**Central carbon and energy metabolites in human small airway epithelial cells 24 hours after hMPV infection**

Human small airway epithelial cells in primary culture were deprived of growth factors for 3 hours and infected with human metapneumovirus (hMPV) at a multiplicity of infection of 3. Cells harvested 24 hours later are compared with cells taken at the time of infection. The measurements cover glycolysis, the pentose phosphate pathway, the TCA cycle, adenine nucleotides and NAD(P) cofactors.

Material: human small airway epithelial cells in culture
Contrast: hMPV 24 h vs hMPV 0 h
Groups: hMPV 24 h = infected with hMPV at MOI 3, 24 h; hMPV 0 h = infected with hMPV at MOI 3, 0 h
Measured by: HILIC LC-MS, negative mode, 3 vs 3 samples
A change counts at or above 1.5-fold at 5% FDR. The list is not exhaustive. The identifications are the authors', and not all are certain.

Of 18 compounds compared, none was higher and 5 lower in “hMPV 24 h” than in “hMPV 0 h”.

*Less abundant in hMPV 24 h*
Molecule,Fold change,Same direction in
ATP,3.2x,3/3
"Fructose 1,6-bisphosphate",3x,3/3
NADH,2.8x,3/3
NADP+,2.6x,3/3

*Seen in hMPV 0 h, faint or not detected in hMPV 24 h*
Compound,Replicates detected
Phosphoenolpyruvic acid,3/3

ATP, fructose 1,6-bisphosphate, NADH and NADP+ are all lower at 24 hours, and phosphoenolpyruvate was not detected. The fall in ATP suggests a reduced energy state, though pool sizes alone do not establish a change in glycolytic flux. Without time-matched uninfected cultures, part of this shift may come from a day in growth-factor-free medium.